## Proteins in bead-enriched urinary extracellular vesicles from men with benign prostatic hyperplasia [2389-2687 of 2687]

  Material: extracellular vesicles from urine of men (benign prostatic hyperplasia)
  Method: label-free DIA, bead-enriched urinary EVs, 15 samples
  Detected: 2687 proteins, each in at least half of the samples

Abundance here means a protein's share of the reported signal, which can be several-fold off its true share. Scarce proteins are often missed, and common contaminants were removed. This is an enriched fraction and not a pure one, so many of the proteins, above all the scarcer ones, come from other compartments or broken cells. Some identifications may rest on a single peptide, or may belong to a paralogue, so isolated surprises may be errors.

rank,symbol,name,abundance (ppm),detected in
2389,DCTD,Deoxycytidylate deaminase,5,8/15
2390,RAB43,Ras-related protein Rab-43,4.9,8/15
2391,EEF1E1,Eukaryotic translation elongation factor 1 epsilon-1,4.9,9/15
2392,RAB22A,Ras-related protein Rab-22A,4.9,11/15
2393,TUBB2B,Tubulin beta-2B chain,4.9,8/15
2394,NRP2,Neuropilin-2,4.9,11/15
2395,CHST10,Carbohydrate sulfotransferase 10,4.9,10/15
2396,MLPH,Melanophilin,4.9,12/15
2397,SLC5A8,Sodium-coupled monocarboxylate transporter 1,4.9,14/15
2398,SEMA6C,Semaphorin-6C,4.9,9/15
2399,SPINK5,Serine protease inhibitor Kazal-type 5,4.9,11/15
2400,CHMP4C,Charged multivesicular body protein 4c,4.8,12/15
2401,PSMD7,26S proteasome non-ATPase regulatory subunit 7,4.8,11/15
2402,EPN1,Epsin-1,4.8,9/15
2403,GPM6B,Neuronal membrane glycoprotein M6-b,4.8,8/15
2404,CRYGD,Gamma-crystallin D,4.8,11/15
2405,NCKAP1,Nck-associated protein 1,4.8,12/15
2406,CCL15,C-C motif chemokine 15,4.8,12/15
2407,ABAT,"4-aminobutyrate aminotransferase, mitochondrial",4.7,10/15
2408,ULK3,Serine/threonine-protein kinase ULK3,4.7,12/15
2409,HDAC6,Protein deacetylase HDAC6,4.7,10/15
2410,SERPINE2,Glia-derived nexin,4.7,11/15
2411,INPP5A,Inositol polyphosphate-5-phosphatase A,4.7,8/15
2412,TC2N,Tandem C2 domains nuclear protein,4.7,11/15
2413,FAM168A,Protein FAM168A,4.7,8/15
2414,EPRS1,Bifunctional glutamate/proline--tRNA ligase,4.7,9/15
2415,CST1,Cystatin-SN,4.7,10/15
2416,ICAM3,Intercellular adhesion molecule 3,4.7,11/15
2417,SCUBE1,"Signal peptide, CUB and EGF-like domain-containing protein 1",4.6,14/15
2418,SLC2A2,"Solute carrier family 2, facilitated glucose transporter member 2",4.6,11/15
2419,ATP12A,Potassium-transporting ATPase alpha chain 2,4.6,10/15
2420,UTRN,Utrophin,4.6,9/15
2421,AFMID,Kynurenine formamidase,4.6,11/15
2422,GYG1,Glycogenin-1,4.6,12/15
2423,MDGA1,MAM domain-containing glycosylphosphatidylinositol anchor protein 1,4.6,10/15
2424,PCDHB5,Protocadherin beta-5,4.6,8/15
2425,GPR155,Lysosomal cholesterol signaling protein,4.6,8/15
2426,CORO1C,Coronin-1C,4.6,10/15
2427,LYPLAL1,Lysophospholipase-like protein 1,4.5,10/15
2428,RPL23A,Large ribosomal subunit protein uL23,4.5,9/15
2429,PSMD14,26S proteasome non-ATPase regulatory subunit 14,4.5,8/15
2430,TMT1A,Thiol S-methyltransferase TMT1A,4.5,8/15
2431,MAN2C1,Alpha-mannosidase 2C1,4.5,10/15
2432,PRKAA1,5'-AMP-activated protein kinase catalytic subunit alpha-1,4.5,10/15
2433,UBE2U,Ubiquitin-conjugating enzyme E2 U,4.5,9/15
2434,CPNE1,Copine-1,4.5,11/15
2435,RAC2,Ras-related C3 botulinum toxin substrate 2,4.5,10/15
2436,ITGB2,Integrin beta-2,4.4,13/15
2437,SRP9,Signal recognition particle 9 kDa protein,4.4,9/15
2438,GIPC1,PDZ domain-containing protein GIPC1,4.4,9/15
2439,SMC3,Structural maintenance of chromosomes protein 3,4.4,8/15
2440,TCTN3,Tectonic-3,4.4,10/15
2441,STRAP,Serine-threonine kinase receptor-associated protein,4.4,12/15
2442,STRADB,STE20-related kinase adapter protein beta,4.3,12/15
2443,TBC1D10A,TBC1 domain family member 10A,4.3,10/15
2444,AGAP1,"Arf-GAP with GTPase, ANK repeat and PH domain-containing protein 1",4.3,11/15
2445,GSPT2,Eukaryotic peptide chain release factor GTP-binding subunit ERF3B,4.3,8/15
2446,RELT,Tumor necrosis factor receptor superfamily member 19L,4.3,12/15
2447,DARS1,"Aspartate--tRNA ligase, cytoplasmic",4.3,9/15
2448,TPD52,Tumor protein D52,4.3,12/15
2449,PODXL2,Podocalyxin-like protein 2,4.3,12/15
2450,DBH,Dopamine beta-hydroxylase,4.3,10/15
2451,ACSM2B,"Acyl-coenzyme A synthetase ACSM2B, mitochondrial",4.3,9/15
2452,H1-0,Histone H1.0,4.3,10/15
2453,TNPO1,Transportin-1,4.2,8/15
2454,NEDD4L,E3 ubiquitin-protein ligase NEDD4-like,4.2,12/15
2455,PFAS,Phosphoribosylformylglycinamidine synthase,4.2,9/15
2456,CLIC6,Chloride intracellular channel protein 6,4.2,13/15
2457,CSNK2B,Casein kinase II subunit beta,4.2,10/15
2458,ITGAM,Integrin alpha-M,4.2,12/15
2459,LAYN,Layilin,4.2,9/15
2460,MYG1,MYG1 exonuclease,4.2,9/15
2461,ISG15,Ubiquitin-like protein ISG15,4.2,8/15
2462,LGALS2,Galectin-2,4.1,8/15
2463,SCARB1,Scavenger receptor class B member 1,4.1,8/15
2464,LRRFIP1,Leucine-rich repeat flightless-interacting protein 1,4.1,10/15
2465,HNRNPDL,Heterogeneous nuclear ribonucleoprotein D-like,4.1,11/15
2466,LAMA1,Laminin subunit alpha-1,4.1,10/15
2467,CRYZL1,Quinone oxidoreductase-like protein 1,4.1,10/15
2468,CTDSP1,Carboxy-terminal domain RNA polymerase II polypeptide A small phosphatase 1,4,9/15
2469,PATJ,InaD-like protein,4,10/15
2470,SHISA4,Protein shisa-4,4,8/15
2471,SNX3,Sorting nexin-3,4,12/15
2472,TSPAN14,Tetraspanin-14,4,9/15
2473,IGDCC4,Immunoglobulin superfamily DCC subclass member 4,4,8/15
2474,LANCL2,LanC-like protein 2,4,9/15
2475,AP2A1,AP-2 complex subunit alpha-1,4,9/15
2476,REG1B,Lithostathine-1-beta,4,8/15
2477,IGFL1,Insulin growth factor-like family member 1,3.9,11/15
2478,PDGFC,Platelet-derived growth factor C,3.9,10/15
2479,SLC26A11,Sodium-independent sulfate anion transporter,3.9,10/15
2480,SYNCRIP,Heterogeneous nuclear ribonucleoprotein Q,3.9,8/15
2481,ACADM,"Medium-chain specific acyl-CoA dehydrogenase, mitochondrial",3.9,11/15
2482,SMOC2,SPARC-related modular calcium-binding protein 2,3.9,9/15
2483,SPP2,Secreted phosphoprotein 24,3.9,8/15
2484,TBCB,Tubulin-folding cofactor B,3.9,9/15
2485,UPB1,Beta-ureidopropionase,3.8,10/15
2486,AMDHD2,N-acetylglucosamine-6-phosphate deacetylase,3.8,9/15
2487,AGL,Glycogen debranching enzyme,3.8,8/15
2488,SEC13,Protein SEC13 homolog,3.8,8/15
2489,HOGA1,"4-hydroxy-2-oxoglutarate aldolase, mitochondrial",3.8,9/15
2490,PGAM2,Phosphoglycerate mutase 2,3.8,11/15
2491,PDLIM1,PDZ and LIM domain protein 1,3.8,8/15
2492,TOM1,Target of Myb1 membrane trafficking protein,3.7,13/15
2493,ECH1,"Delta(3,5)-Delta(2,4)-dienoyl-CoA isomerase, mitochondrial",3.7,10/15
2494,METRNL,Meteorin-like protein,3.7,8/15
2495,FDX1,"Adrenodoxin, mitochondrial",3.7,8/15
2496,GIP,Gastric inhibitory polypeptide,3.7,10/15
2497,PRKAG1,5'-AMP-activated protein kinase subunit gamma-1,3.7,8/15
2498,NUDT4,Diphosphoinositol polyphosphate phosphohydrolase 2,3.7,9/15
2499,PGPEP1,Pyroglutamyl-peptidase 1,3.7,8/15
2500,MT1G,Metallothionein-1G,3.6,11/15
2501,BRICD5,BRICHOS domain-containing protein 5,3.6,12/15
2502,OPLAH,5-oxoprolinase,3.6,11/15
2503,LAMTOR2,Ragulator complex protein LAMTOR2,3.6,9/15
2504,TIE1,Tyrosine-protein kinase receptor Tie-1,3.5,8/15
2505,C4BPB,C4b-binding protein beta chain,3.5,11/15
2506,DNAJC13,DnaJ homolog subfamily C member 13,3.5,11/15
2507,PPP2CB,Serine/threonine-protein phosphatase 2A catalytic subunit beta isoform,3.5,9/15
2508,PPP5C,Serine/threonine-protein phosphatase 5,3.4,10/15
2509,PSPH,Phosphoserine phosphatase,3.4,10/15
2510,GART,Trifunctional purine biosynthetic protein adenosine-3,3.4,8/15
2511,KLC2,Kinesin light chain 2,3.4,9/15
2512,SEPTIN9,Septin-9,3.4,11/15
2513,GASK1B,Golgi-associated kinase 1B,3.4,10/15
2514,PAPLN,Papilin,3.4,10/15
2515,IMPDH2,Inosine-5'-monophosphate dehydrogenase 2,3.3,10/15
2516,COPS3,COP9 signalosome complex subunit 3,3.3,8/15
2517,NPEPL1,Probable aminopeptidase NPEPL1,3.3,11/15
2518,SLX4IP,Protein SLX4IP,3.3,8/15
2519,DOP1B,Protein DOP1B,3.3,11/15
2520,ITCH,E3 ubiquitin-protein ligase Itchy homolog,3.3,11/15
2521,COX4I1,"Cytochrome c oxidase subunit 4 isoform 1, mitochondrial",3.3,10/15
2522,PYCARD,Apoptosis-associated speck-like protein containing a CARD,3.3,10/15
2523,TAOK3,Serine/threonine-protein kinase TAO3,3.2,9/15
2524,TRAPPC3,Trafficking protein particle complex subunit 3,3.2,10/15
2525,POTEJ,POTE ankyrin domain family member J,3.2,8/15
2526,MAPK3,Mitogen-activated protein kinase 3,3.2,8/15
2527,SYT7,Synaptotagmin-7,3.2,10/15
2528,TBC1D24,TBC1 domain family member 24,3.2,10/15
2529,DHRS11,Dehydrogenase/reductase SDR family member 11,3.2,10/15
2530,ABCB11,Bile salt export pump,3.2,8/15
2531,CDH17,Cadherin-17,3.2,8/15
2532,TYRO3,Tyrosine-protein kinase receptor TYRO3,3.1,11/15
2533,IGSF3,Immunoglobulin superfamily member 3,3.1,9/15
2534,RPS8,Small ribosomal subunit protein eS8,3.1,9/15
2535,ARMT1,Damage-control phosphatase ARMT1,3.1,13/15
2536,WIPF2,WAS/WASL-interacting protein family member 2,3,9/15
2537,TMEM176A,Transmembrane protein 176A,3,10/15
2538,COPS5,COP9 signalosome complex subunit 5,2.9,12/15
2539,PABPC1,Polyadenylate-binding protein 1,2.9,9/15
2540,GMPPA,Mannose-1-phosphate guanylyltransferase regulatory subunit alpha,2.9,8/15
2541,ATP6V1C2,V-type proton ATPase subunit C 2,2.9,10/15
2542,CAMK2D,Calcium/calmodulin-dependent protein kinase type II subunit delta,2.9,11/15
2543,ATP6V0D2,V-type proton ATPase subunit d 2,2.9,9/15
2544,TMEM59,Transmembrane protein 59,2.8,11/15
2545,HARS2,"Histidine--tRNA ligase, mitochondrial",2.8,14/15
2546,CPB1,Carboxypeptidase B,2.8,9/15
2547,SND1,Staphylococcal nuclease domain-containing protein 1,2.8,9/15
2548,CNTN4,Contactin-4,2.8,8/15
2549,MVK,Mevalonate kinase,2.8,8/15
2550,SEPTIN11,Septin-11,2.8,9/15
2551,FNTA,Protein farnesyltransferase/geranylgeranyltransferase type-1 subunit alpha,2.8,9/15
2552,TGM4,Protein-glutamine gamma-glutamyltransferase 4,2.7,8/15
2553,GSPT1,Eukaryotic peptide chain release factor GTP-binding subunit ERF3A,2.7,8/15
2554,AKR1B10,Aldo-keto reductase family 1 member B10,2.7,8/15
2555,ERBB2,Receptor tyrosine-protein kinase erbB-2,2.7,11/15
2556,FAS,Tumor necrosis factor receptor superfamily member 6,2.7,10/15
2557,ZNF568,Zinc finger protein 568,2.7,9/15
2558,CAMK2G,Calcium/calmodulin-dependent protein kinase type II subunit gamma,2.7,10/15
2559,BZW1,eIF5-mimic protein 2,2.7,9/15
2560,ARCN1,Coatomer subunit delta,2.7,10/15
2561,PLCG2,"1-phosphatidylinositol 4,5-bisphosphate phosphodiesterase gamma-2",2.7,11/15
2562,FBN2,Fibrillin-2,2.7,8/15
2563,SCP2,Sterol carrier protein 2,2.6,10/15
2564,VBP1,Prefoldin subunit 3,2.6,8/15
2565,PICALM,Phosphatidylinositol-binding clathrin assembly protein,2.6,9/15
2566,UMPS,Uridine 5'-monophosphate synthase,2.6,8/15
2567,ERLIN2,Erlin-2,2.6,10/15
2568,MYH10,Myosin-10,2.6,10/15
2569,CAPN3,Calpain-3,2.6,12/15
2570,ABI1,Abl interactor 1,2.6,12/15
2571,TMED3,Transmembrane emp24 domain-containing protein 3,2.6,10/15
2572,EIF3H,Eukaryotic translation initiation factor 3 subunit H,2.6,13/15
2573,DMKN,Dermokine,2.6,11/15
2574,ARRB1,Beta-arrestin-1,2.5,9/15
2575,TNNC1,"Troponin C, slow skeletal and cardiac muscles",2.5,8/15
2576,NAP1L1,Nucleosome assembly protein 1-like 1,2.5,8/15
2577,GBP1,Guanylate-binding protein 1,2.5,9/15
2578,DCUN1D1,DCN1-like protein 1,2.5,9/15
2579,AP2M1,AP-2 complex subunit mu,2.5,9/15
2580,CDHR1,Cadherin-related family member 1,2.4,8/15
2581,PCK2,"Phosphoenolpyruvate carboxykinase [GTP], mitochondrial",2.4,8/15
2582,UBA5,Ubiquitin-like modifier-activating enzyme 5,2.4,9/15
2583,BMP6,Bone morphogenetic protein 6,2.4,11/15
2584,TPM1,Tropomyosin alpha-1 chain,2.4,9/15
2585,BTNL8,Butyrophilin-like protein 8,2.4,9/15
2586,PRKACB,cAMP-dependent protein kinase catalytic subunit beta,2.4,12/15
2587,TRAPPC9,Trafficking protein particle complex subunit 9,2.4,9/15
2588,PCBD2,Pterin-4-alpha-carbinolamine dehydratase 2,2.4,9/15
2589,HS1BP3,HCLS1-binding protein 3,2.4,8/15
2590,RPL7,Large ribosomal subunit protein uL30,2.4,10/15
2591,PPP1CC,Serine/threonine-protein phosphatase PP1-gamma catalytic subunit,2.4,8/15
2592,RAPGEF3,Rap guanine nucleotide exchange factor 3,2.4,10/15
2593,SERPINB13,Serpin B13,2.3,11/15
2594,GMPR,GMP reductase 1,2.3,8/15
2595,TNFRSF1B,Tumor necrosis factor receptor superfamily member 1B,2.3,8/15
2596,ZMPSTE24,CAAX prenyl protease 1 homolog,2.3,10/15
2597,KIF5A,Kinesin heavy chain isoform 5A,2.3,9/15
2598,RBBP4/RBBP7,Histone-binding protein RBBP4,2.3,8/15
2599,PBDC1,Protein PBDC1,2.3,9/15
2600,RAP2C,Ras-related protein Rap-2c,2.3,9/15
2601,THSD7A,Thrombospondin type-1 domain-containing protein 7A,2.3,10/15
2602,NPC1,NPC intracellular cholesterol transporter 1,2.3,9/15
2603,CCNY,Cyclin-Y,2.2,8/15
2604,CD99,CD99 antigen,2.2,10/15
2605,RPS16,Small ribosomal subunit protein uS9,2.2,10/15
2606,IL15RA,Interleukin-15 receptor subunit alpha,2.2,8/15
2607,NEBL,Nebulette,2.2,8/15
2608,LPP,Lipoma-preferred partner,2.2,10/15
2609,AP1G1,AP-1 complex subunit gamma-1,2.2,8/15
2610,SEPTIN7,Septin-7,2.2,10/15
2611,PRPSAP2,Phosphoribosyl pyrophosphate synthase-associated protein 2,2.2,8/15
2612,CLINT1,Clathrin interactor 1,2.2,8/15
2613,TAOK1,Serine/threonine-protein kinase TAO1,2.2,9/15
2614,RTN4,Reticulon-4,2.1,10/15
2615,SLC22A11,Solute carrier family 22 member 11,2.1,10/15
2616,MRGPRF,Mas-related G-protein coupled receptor member F,2.1,8/15
2617,RPS2,Small ribosomal subunit protein uS5,2.1,11/15
2618,FN3KRP,Ketosamine-3-kinase,2,9/15
2619,VWA5A,von Willebrand factor A domain-containing protein 5A,2,8/15
2620,PRKCD,Protein kinase C delta type,2,8/15
2621,RRAGC/RRAGD,Ras-related GTP-binding protein C,1.9,8/15
2622,BPI,Bactericidal permeability-increasing protein,1.9,9/15
2623,VAPA,Vesicle-associated membrane protein-associated protein A,1.9,9/15
2624,IL18,Interleukin-18,1.8,8/15
2625,NCCRP1,F-box only protein 50,1.8,8/15
2626,NCK2/NCK1,Cytoplasmic protein NCK2,1.8,8/15
2627,ADA2,Adenosine deaminase 2,1.8,9/15
2628,PMFBP1,Polyamine-modulated factor 1-binding protein 1,1.8,10/15
2629,HSPA4L,Heat shock 70 kDa protein 4L,1.8,8/15
2630,NPTN,Neuroplastin,1.7,8/15
2631,SUMF2,Inactive C-alpha-formylglycine-generating enzyme 2,1.7,9/15
2632,ADGRG2,Adhesion G-protein coupled receptor G2,1.7,10/15
2633,COX5A,"Cytochrome c oxidase subunit 5A, mitochondrial",1.7,8/15
2634,ACTN2,Alpha-actinin-2,1.7,9/15
2635,SLC34A2,Sodium-dependent phosphate transport protein 2B,1.7,8/15
2636,TGFB3,Transforming growth factor beta-3 proprotein,1.7,9/15
2637,SRGN,Serglycin,1.7,9/15
2638,POLR3B,DNA-directed RNA polymerase III subunit RPC2,1.6,8/15
2639,CADM2,Cell adhesion molecule 2,1.6,8/15
2640,TXN2,"Thioredoxin, mitochondrial",1.6,12/15
2641,TFPI,Tissue factor pathway inhibitor,1.6,9/15
2642,EIF3G,Eukaryotic translation initiation factor 3 subunit G,1.6,8/15
2643,SLC39A4,Zinc transporter ZIP4,1.6,11/15
2644,KAZALD1,Kazal-type serine protease inhibitor domain-containing protein 1,1.6,8/15
2645,OSTM1,Osteopetrosis-associated transmembrane protein 1,1.5,9/15
2646,SEPHS1,"Selenide, water dikinase 1",1.5,8/15
2647,CCL2,C-C motif chemokine 2,1.5,10/15
2648,TPP2,Tripeptidyl-peptidase 2,1.5,9/15
2649,SLC34A1,Sodium-dependent phosphate transport protein 2A,1.5,10/15
2650,RAB32,Ras-related protein Rab-32,1.5,8/15
2651,ADI1,Acireductone dioxygenase,1.4,10/15
2652,PTH1R,Parathyroid hormone/parathyroid hormone-related peptide receptor,1.4,12/15
2653,FCRL1,Fc receptor-like protein 1,1.4,8/15
2654,CES2,Cocaine esterase,1.4,8/15
2655,SLC22A13,Solute carrier family 22 member 13,1.4,9/15
2656,HSPA12A,Heat shock 70 kDa protein 12A,1.4,8/15
2657,PAK1,Serine/threonine-protein kinase PAK 1,1.3,9/15
2658,ABRAXAS2,BRISC complex subunit Abraxas 2,1.3,8/15
2659,REEP5,Receptor expression-enhancing protein 5,1.3,8/15
2660,NDUFA8,NADH dehydrogenase [ubiquinone] 1 alpha subcomplex subunit 8,1.3,8/15
2661,IQGAP2,Ras GTPase-activating-like protein IQGAP2,1.3,8/15
2662,SUCNR1,Succinate receptor 1,1.3,10/15
2663,PSMC4,26S proteasome regulatory subunit 6B,1.2,8/15
2664,SLC2A9,"Solute carrier family 2, facilitated glucose transporter member 9",1.2,8/15
2665,EXOC7,Exocyst complex component 7,1.2,8/15
2666,SYTL4,Synaptotagmin-like protein 4,1.2,8/15
2667,TIMP3,Metalloproteinase inhibitor 3,1.1,9/15
2668,STC2,Stanniocalcin-2,1.1,10/15
2669,FSHB,Follitropin subunit beta,1.1,8/15
2670,TFPI2,Tissue factor pathway inhibitor 2,1.1,8/15
2671,CLC,Galectin-10,1.1,8/15
2672,AKAP12,A-kinase anchor protein 12,1.1,8/15
2673,CNBP,CCHC-type zinc finger nucleic acid binding protein,1,9/15
2674,RPS4X,"Small ribosomal subunit protein eS4, X isoform",1,8/15
2675,HRC,Sarcoplasmic reticulum histidine-rich calcium-binding protein,0.96,8/15
2676,PPM1H,Protein phosphatase 1H,0.93,8/15
2677,ADSL,Adenylosuccinate lyase,0.87,9/15
2678,UAP1L1,UDP-N-acetylhexosamine pyrophosphorylase-like protein 1,0.85,8/15
2679,PSMD10,26S proteasome non-ATPase regulatory subunit 10,0.83,9/15
2680,ATP9A,Probable phospholipid-transporting ATPase IIA,0.81,8/15
2681,PLXNA4,Plexin-A4,0.78,9/15
2682,ASMTL,Probable bifunctional dTTP/UTP pyrophosphatase/methyltransferase protein,0.67,8/15
2683,DDX39B,Spliceosome RNA helicase DDX39B,0.64,9/15
2684,UBE2I,SUMO-conjugating enzyme UBC9,0.58,8/15
2685,PPME1,Protein phosphatase methylesterase 1,0.49,8/15
2686,TBCD,Tubulin-specific chaperone D,0.35,9/15
2687,TRIM45,E3 ubiquitin-protein ligase TRIM45,0.1,8/15